## EWSR1 (RNA-binding protein EWS), Homo sapiens (entries 1 to 255 of 1021)

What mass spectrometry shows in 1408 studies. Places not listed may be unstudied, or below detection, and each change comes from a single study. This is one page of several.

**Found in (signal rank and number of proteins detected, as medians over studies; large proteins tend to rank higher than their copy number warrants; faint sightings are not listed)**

  Flp-In T-REx 293 cells — #110 of 8300 (1 study)
  HEK293 Flp-In cells — #240 of 8400 (1 study)
  LPS141 cells — #220 of 6600 (1 study)
  LP-1 cells — #250 of 8100 (1 study)
  HMy2.C1R cells — #250 of 7700 (1 study)
  chorionic villus — #74 of 680 (1 study)
  colon cancer cells — #220 of 6100 (1 study)
  brain organoids (Homo sapiens with Oropouche virus) — #220 of 5200 (1 study)
  prostate cancer organoids — #270 of 7100 (1 study)
  neural stem cells — #300 of 8400 (2 studies, 260 to 340)
  Merkel cell carcinoma xenograft tumor (Homo sapiens with Mus musculus) — #340 of 11000 (1 study)
  Flp-In 293 cells — #300 of 7700 (1 study)
  MEG-01 cells — #310 of 7300 (2 studies, 140 to 470)
  diffuse intrinsic pontine glioma cells — #190 of 2600 (1 study)
  H460 cells — #260 of 4800 (2 studies, 220 to 300)
  EBC-1 cells — #270 of 5000 (2 studies, 240 to 290)
  JHOC-5 cells — #320 of 6900 (2 studies, 250 to 390)
  SK-MEL-2 cells — #320 of 6600 (1 study)
  OPM-2 cells — #360 of 8100 (1 study)
  SU-DIPGXIII cells — #210 of 2600 (1 study)
  AC16 cells — #330 of 6500 (2 studies, 270 to 380)
  HSC-6 cells — #240 of 3200 (1 study)
  stem cell-derived islets — #290 of 4700 (1 study)
  iPSC-derived cardiomyocyte differentiation culture — #280 of 4400 (1 study)
  neural progenitor cells — #320 of 5700 (5 studies, 150 to 780)
  peripheral blood leukocytes — #270 of 4100 (1 study)
  LUHMES cells — #300 of 4700 (2 studies, 270 to 330)
  VCaP cells — #350 of 6300 (2 studies, 230 to 470)
  CD8+ CAR-T cells — #360 of 6400 (1 study)
  liver metastasis — #380 of 7000 (1 study)
  HEL cells — #330 of 5500 (1 study)
  BE(2)-C cells — #340 of 5400 (2 studies, 270 to 400)
  LS180 cells — #480 of 11000 (1 study)
  OVCAR-3 cells — #400 of 7300 (3 studies, 220 to 1300)
  NCI-H292 cells — #360 of 6000 (1 study)
  neural retina — #140 of 810 (1 study)
  chronic lymphocytic leukemia cells — #300 of 3800 (3 studies, 220 to 680)
  A375R cells — #380 of 5600 (1 study)
  IGROV1 cells — #360 of 5200 (1 study)
  exocrine pancreas — #390 of 5800 (2 studies, 320 to 460)
  lymphoma cell lines — #500 of 9100 (1 study)
  HLE-B3 cells — #360 of 4600 (1 study)
  HEK293A cells — #340 of 4400 (1 study)
  intrahepatic cholangiocarcinoma cell lines — #270 of 2700 (1 study)
  trophectoderm-like cells — #490 of 8600 (1 study)
  NIH:OVCAR-3 cells — #380 of 4900 (1 study)
  kidney endothelial cells — #490 of 8500 (1 study)
  imBMEP-A cells — #320 of 3500 (1 study)
  medulloblastoma tumor — #490 of 8300 (1 study)
  brain endothelial cells — #510 of 8500 (1 study)
  HAP1 cells — #460 of 7100 (11 studies, middle half 400 to 970)
  HT-29 cells — #470 of 7100 (6 studies, 340 to 1400)
  T cells — #340 of 3700 (7 studies, 180 to 1400)
  ES-2 cells — #390 of 4800 (1 study)
  spleen — #320 of 3200 (1 study)
  kidney organoids — #360 of 3800 (2 studies, 290 to 420)
  HCT-15 cells — #440 of 5900 (2 studies, 250 to 630)
  A2780 cells — #450 of 6100 (4 studies, 300 to 670)
  B-ALL cells — #240 of 1800 (1 study)
  HMC3 cells — #520 of 8100 (2 studies, 210 to 830)
  hematopoietic stem cells — #340 of 3500 (1 study)
  H441 cells — #510 of 7600 (3 studies, 300 to 650)
  telencephalic organoids — #450 of 5900 (1 study)
  liver endothelial cells — #540 of 8400 (1 study)
  lung endothelial cells — #540 of 8500 (1 study)
  jejunal enterocytes — #460 of 6200 (1 study)
  Calu-3 cells — #510 of 7400 (2 studies, 460 to 560)
  colon organoids — #350 of 3300 (3 studies, 220 to 1200)
  cardiac endothelial cells — #550 of 8400 (1 study)
  CD8+ T cell clones — #320 of 2800 (1 study)
  MUTZ-3 cells — #390 of 4200 (1 study)
  1411H cells — #280 of 2100 (1 study)
  medulloblastoma — #540 of 7700 (2 studies, 470 to 600)
  iPSC-derived midbrain progenitor cells — #500 of 6700 (1 study)
  intermediate monocytes — #400 of 4100 (1 study)
  neurons — #480 of 5800 (1 study)
  blood outgrowth endothelial cells — #580 of 8300 (1 study)
  double-positive cells — #480 of 5800 (1 study)
  frontal lobe — #340 of 3000 (1 study)
  SK-HEP-1 cells — #380 of 3600 (1 study)
  transplanted colon organoids — #440 of 4700 (1 study)
  H1944 cells — #330 of 2700 (1 study)
  P12-ICHIKAWA cells — #370 of 3300 (1 study)
  RCC4 cells — #510 of 6300 (1 study)
  22Rv1 cells — #460 of 5100 (9 studies, middle half 380 to 720)
  T-REx-293 cells — #540 of 7100 (2 studies, 230 to 860)
  SCC-25 cells — #370 of 3300 (1 study)
  colorectal adenoma — #480 of 5200 (2 studies, 310 to 640)
  jejunal enteroids — #540 of 6700 (1 study)
  pheochromocytoma cells — #410 of 3600 (1 study)
  KARPAS-45 cells — #390 of 3400 (1 study)
  HEK293 cells — #520 of 5700 (50 studies, middle half 380 to 800)
  ALL-SIL cells — #390 of 3300 (1 study)
  neuroepithelial stem cells — #390 of 3200 (1 study)
  1321N1 cells — #710 of 11000 (1 study)
  patient-derived glioblastoma cells — #440 of 4100 (1 study)
  BeWo b30 cells — #440 of 4000 (1 study)
  naive B cells — #400 of 3300 (2 studies, 140 to 650)
  Huh7 xenograft tumor (Homo sapiens with Mus musculus) — #470 of 4400 (1 study)
  HPB-ALL cells — #400 of 3200 (1 study)
  VL-17A cells — #550 of 6100 (1 study)
  DKFZ-BT40 cells — #530 of 5600 (1 study)
  MDA-MB-436 cells — #290 of 1600 (1 study)
  AML cells — #540 of 5800 (4 studies, 370 to 1500)
  BT40 cells — #490 of 4600 (1 study)
  patient-derived tumoroids — #580 of 6600 (1 study)
  B cells — #390 of 2900 (3 studies, 120 to 2000)
  EGI-1 cells — #550 of 5800 (1 study)
  CD4+ T cells — #520 of 5200 (4 studies, 340 to 1200)
  melanoma — #620 of 7300 (3 studies, 620 to 1300)
  embryoid bodies — #620 of 7200 (1 study)
  WaGa cells (Homo sapiens with Merkel cell polyomavirus) — #470 of 4200 (1 study)
  CaOV3 cells — #520 of 5000 (1 study)
  monocyte-derived mature dendritic cells (Homo sapiens with Human alphaherpesvirus 2) — #460 of 3900 (1 study)
  PSN1 cells — #690 of 8900 (1 study)
  OMM2.5 cells — #430 of 3400 (1 study)
  EA.hy926 cells — #650 of 7900 (2 studies, 410 to 900)
  NB1 cells — #670 of 8300 (2 studies, 300 to 1000)
  PeTa cells — #450 of 3700 (1 study)
  AMO-1 cells — #470 of 3900 (2 studies, 370 to 560)
  OCI cells — #400 of 2900 (1 study)
  Huh7 cells (Homo sapiens with Severe acute respiratory syndrome coronavirus 2) — #570 of 5900 (2 studies, 480 to 660)
  hTERT-BJ-5ta fibroblasts — #360 of 2300 (1 study)
  pancreatic islets — #510 of 4700 (3 studies, 390 to 1500)
  jejunal mucosa — #600 of 6400 (1 study)
  LX-2 cells — #640 of 7300 (2 studies, 630 to 650)
  monocyte-derived mature dendritic cells — #470 of 3900 (1 study)
  OVCAR-8 cells — #590 of 6000 (3 studies, 400 to 960)
  LS174T cells — #520 of 4700 (2 studies, 440 to 600)
  thymus — #420 of 3100 (1 study)
  HK-2 cells (Homo sapiens with Severe acute respiratory syndrome coronavirus 2) — #500 of 4300 (1 study)
  Jurkat cells — #570 of 5600 (19 studies, middle half 470 to 710)
  SeAx cells — #450 of 3500 (1 study)
  cardiac organoids — #560 of 5200 (2 studies, 430 to 680)
  endothelial colony forming cells — #710 of 8300 (1 study)
  LOUCY cells — #470 of 3600 (1 study)
  liver sinusoidal endothelial cells — #640 of 6800 (1 study)
  KURAMOCHI cells — #560 of 5100 (1 study)
  DKFZ-BT66 cells — #590 of 5700 (1 study)
  Huh7 cells — #640 of 6500 (14 studies, middle half 430 to 960)
  monocyte-derived mature dendritic cells (Homo sapiens with Human alphaherpesvirus 1) — #490 of 3900 (1 study)
  PEER cells — #460 of 3400 (1 study)
  OVSAHO cells — #560 of 5000 (1 study)
  MV4-11 cells — #630 of 6300 (6 studies, 340 to 1100)
  low-density neutrophils — #450 of 3200 (1 study)
  pluripotent stem cells — #600 of 5600 (1 study)
  conventional CD4+ T cells — #440 of 3000 (1 study)
  bladder cancer cell lines — #560 of 4900 (1 study)
  SW48 cells — #470 of 3400 (1 study)
  melanoma tumor — #420 of 2700 (1 study)
  choroid plexus organoids — #640 of 6300 (1 study)
  metastatic pancreatic ductal adenocarcinoma tumor — #680 of 7000 (1 study)
  lentoid bodies — #760 of 8700 (1 study)
  hESC-derived organoids — #690 of 7200 (1 study)
  SK-MEL-147 cells — #730 of 8000 (1 study)
  peripheral blood AML blasts — #610 of 5500 (1 study)
  IMR-32 cells — #460 of 3200 (1 study)
  SU.86.86 cells — #730 of 7900 (1 study)
  MOLT-16 cells — #480 of 3400 (1 study)
  CCRF-CEM cells — #500 of 3600 (1 study)
  C3A cells — #480 of 3400 (1 study)
  Calu-3 cells (Homo sapiens with Severe acute respiratory syndrome coronavirus 2) — #710 of 7400 (4 studies, 460 to 2000)
  memory T cells — #620 of 5500 (1 study)
  293T cells (Homo sapiens with Severe acute respiratory syndrome coronavirus 2) — #720 of 7600 (1 study)
  peripheral blood leukemia cells — #630 of 5600 (3 studies, 620 to 690)
  BLM cells — #730 of 7700 (1 study)
  SUIT-2.028 cells — #350 of 1700 (1 study)
  AC16 cells (Homo sapiens with Severe acute respiratory syndrome coronavirus 2) — #560 of 4400 (1 study)
  AML blasts — #640 of 5800 (2 studies, 590 to 690)
  H1975 cells — #460 of 3000 (1 study)
  K562 cells — #650 of 5900 (23 studies, middle half 440 to 1400)
  neuroblastoma cells — #340 of 1600 (3 studies, 200 to 600)
  hTERT RPE-1 cells — #720 of 7100 (3 studies, 660 to 1600)
  HUVEC-CS cells — #660 of 5900 (1 study)
  HEK293T cells — #600 of 4900 (49 studies, middle half 430 to 820)
  regulatory T cells — #480 of 3100 (1 study)
  iPSC-derived neurons — #710 of 6800 (6 studies, 220 to 1400)
  SK-BR-3 cells — #650 of 5600 (3 studies, 150 to 3200)
  LNCaP cells — #680 of 6000 (7 studies, 370 to 2100)
  BT-474 cells — #670 of 5800 (4 studies, 530 to 3500)
  CD4+CCR6+ T cells — #620 of 5000 (1 study)
  SH-SY5Y cells — #740 of 7100 (15 studies, middle half 510 to 1200)
  lung microvascular endothelial cells — #600 of 4600 (1 study)
  oral squamous cell carcinoma — #600 of 4600 (1 study)
  iPSC-derived midbrain dopaminergic neurons — #730 of 6800 (2 studies, 510 to 960)
  trophoblast stem cells — #640 of 5200 (2 studies, 600 to 690)
  CD3+ T cells — #500 of 3100 (1 study)
  PANC-1 and stellate cell co-culture — #420 of 2200 (1 study)
  DU145 cells — #700 of 6200 (2 studies, 530 to 870)
  SCC13 cells — #590 of 4400 (1 study)
  articular chondrocytes — #760 of 7200 (1 study)
  umbilical vein endothelial cells — #580 of 4100 (6 studies, 450 to 1300)
  umbilical cord blood — #420 of 2200 (1 study)
  H1299 cells — #770 of 7300 (3 studies, 520 to 810)
  MKL-1 cells (Homo sapiens with Merkel cell polyomavirus) — #570 of 3900 (1 study)
  MCF7-TR cells — #320 of 1300 (1 study)
  SW620 cells — #650 of 5000 (6 studies, 330 to 3100)
  SW480 cells — #740 of 6500 (9 studies, middle half 680 to 1300)
  AGS cells — #670 of 5300 (3 studies, 450 to 720)
  differentiated SH-SY5Y cells — #340 of 1300 (1 study)
  TEX cells — #760 of 6800 (1 study)
  THP-1 cells (Homo sapiens with Mycobacterium marinum) — #510 of 3100 (1 study)
  mature monocyte-derived dendritic cells (Homo sapiens with human herpesvirus 2) — #580 of 3800 (1 study)
  differentiated neurons — #530 of 3200 (1 study)
  NLF cells — #560 of 3600 (1 study)
  cultured cancer cells — #860 of 8300 (1 study)
  pancreatic cancer cells — #740 of 6300 (3 studies, 490 to 1100)
  RPMI-8226 cells — #660 of 4900 (3 studies, 480 to 740)
  skin-derived mast cells — #600 of 4100 (1 study)
  naive T cells — #700 of 5400 (1 study)
  iPSC-derived cortical neurons — #700 of 5500 (2 studies, 290 to 1100)
  fibroblasts — #720 of 5700 (6 studies, 490 to 2600)
  iPSC-derived podocytes — #560 of 3400 (1 study)
  CD4+ CAR-T cells — #680 of 5100 (1 study)
  glioma stem cells — #810 of 7000 (3 studies, 620 to 970)
  epidermis of skin equivalent — #580 of 3700 (1 study)
  NBL-S cells — #600 of 3900 (1 study)
  induced neurons — #740 of 5900 (5 studies, 460 to 1900)
  CD34+ bone marrow cells — #620 of 4100 (1 study)
  LGG275 astrocytoma cells — #710 of 5300 (1 study)
  BJ-5ta cells — #780 of 6400 (1 study)
  CuFi-5 cells — #590 of 3700 (1 study)
  OCI-AML3 cells — #650 of 4300 (3 studies, 470 to 990)
  HSB-2 cells — #570 of 3300 (1 study)
  KBM-7 cells — #860 of 7500 (1 study)
  KG-1a cells — #760 of 6000 (1 study)
  SK-N-SH cells (Homo sapiens with Severe acute respiratory syndrome coronavirus 2) — #680 of 4600 (1 study)
  acute myeloid leukemia cells — #650 of 4300 (1 study)
  A431 cells — #780 of 6200 (4 studies, 580 to 1100)
  NCI-H2030 cells — #750 of 5600 (2 studies, 250 to 1300)
  duodenum — #340 of 1200 (1 study)
  HGEK-16 gingival keratinocytes — #560 of 3100 (1 study)
  cholangiocytes — #870 of 7500 (1 study)
  Caki-2 cells — #460 of 2100 (2 studies, 420 to 500)
  SW1463 cells — #930 of 8600 (1 study)
  A375 cells — #760 of 5600 (16 studies, middle half 500 to 1100)
  SK-OV-3 cells — #590 of 3400 (6 studies, 320 to 2000)
  Ramos cells — #680 of 4500 (5 studies, 480 to 1400)
  SK-MEL-239 cells — #690 of 4700 (1 study)
  prostate cancer cells — #850 of 7100 (3 studies, 410 to 1100)
  iPSC-derived astrocytes (Homo sapiens with JC polyomavirus) — #880 of 7600 (1 study)
  cartilage chondrocytes — #570 of 3100 (1 study)
  iPSC-derived dopaminergic neurons — #960 of 8800 (1 study)
  293T cells — #760 of 5400 (2 studies, 660 to 850)
  Caco-2 cells — #690 of 4500 (7 studies, 480 to 1400)
  LN-18 cells — #490 of 2300 (1 study)
  HGEK-16 gingival keratinocytes (Homo sapiens with Aggregatibacter aphrophilus with Aggregatibacter actinomycetemcomitans) — #600 of 3300 (1 study)
  SaOS-2 cells — #770 of 5400 (2 studies, 450 to 1100)
  mature monocyte-derived dendritic cells — #650 of 3800 (1 study)
  Hs 578T cells — #790 of 5600 (2 studies, 660 to 920)
  induced pluripotent stem cells — #880 of 7000 (20 studies, middle half 670 to 1200)
  ACH-3P cells — #540 of 2600 (1 study)
  skeletal muscle organoids — #320 of 920 (1 study)
  C1R cells — #500 of 2200 (1 study)
  astrocytes — #670 of 4000 (3 studies, 620 to 1300)